# Dorsal interacting protein 4 (lwr) in Drosophila melanogaster [Q7KNM2]

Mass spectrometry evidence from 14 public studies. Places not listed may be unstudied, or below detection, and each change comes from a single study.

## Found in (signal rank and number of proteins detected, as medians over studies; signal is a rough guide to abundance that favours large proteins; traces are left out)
  prepupa  #900 of 6900 (1 study)
  testis  #860 of 5700 (1 study)
  embryo  #650 of 1600 (1 study)
  S2 cells  #650 of 1400 (1 study)
  S2 cells (Drosophila melanogaster with Cricket paralysis virus)  #650 of 1400 (1 study)
  whole body  #1300 of 4900 (2 studies, 930 to 1600)
  S2R+ cells  #1300 of 4200 (1 study)
  midgut  #1000 of 2400 (1 study)
  larva  #1700 of 5100 (2 studies, 1700 to 1800)
  head  #1800 of 5300 (3 studies, 960 to 2100)

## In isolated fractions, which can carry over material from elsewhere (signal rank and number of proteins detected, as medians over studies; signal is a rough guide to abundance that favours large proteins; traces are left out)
  L2-4 cells, soluble nuclear extract  #570 of 3800 (1 study)
  L2-4 cells, membranes  #660 of 3900 (1 study)
  L2-4 cells, cytoplasm  #620 of 3300 (1 study)
  L2-4 cells, chromatin  #790 of 3400 (1 study)

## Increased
  Fl(2)d knockdown vs lacZ control knockdown [Drosophila S2R+ cells]: 1.6× (n=4)

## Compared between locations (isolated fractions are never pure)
  jump muscle vs flight muscle [Drosophila melanogaster]: 2.4× higher (n=2)

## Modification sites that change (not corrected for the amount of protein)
  K49 SUMOylation (diGly remnant on lysine) (Q7KNM2): 6xHis-SUMO-TR pull-down vs wild-type control pull-down [ovaries of adult Drosophila melanogaster, Ni-affinity purified and K-GG enriched]: quantified only in His-SUMO (n=3)
  K59 SUMOylation (diGly remnant on lysine) (Q7KNM2): 6xHis-SUMO-TR pull-down vs wild-type control pull-down [ovaries of adult Drosophila melanogaster, Ni-affinity purified and K-GG enriched]: quantified only in His-SUMO (n=3)